# IL2RA (Interleukin-2 receptor subunit alpha), Homo sapiens [P01589]

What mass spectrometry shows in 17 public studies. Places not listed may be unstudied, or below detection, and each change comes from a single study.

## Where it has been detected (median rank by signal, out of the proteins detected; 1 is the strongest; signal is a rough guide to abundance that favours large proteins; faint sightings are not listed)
urinary bladder; rank 530 of 4600 (1 study)
urine; rank 610 of 2000 (5 studies, 560 to 1100)
SeAx cells; rank 1200 of 3500 (1 study)
CD4+ T cells; rank 2200 of 7700 (2 studies, 1900 to 2600)
lymphoma cell lines; rank 2500 of 9100 (1 study)
T cells; rank 2500 of 4600 (4 studies, 1900 to 3300)
CD8+ CAR-T cells; rank 3600 of 6400 (1 study)

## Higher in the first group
stimulation (anti-CD3/CD28, IL-12, IL-18, 18 h) vs IL-2 only — IL-2 expanded human MAIT cells isolated from blood and cultured — 4.6-fold (n=4)
M1 polarization (LPS + IFN-gamma) vs M2 polarization (IL-4 + IL-13) — in vitro polarized macrophages derived from blood monocytes of healthy donors — quantified only in M1 macrophages (n=3)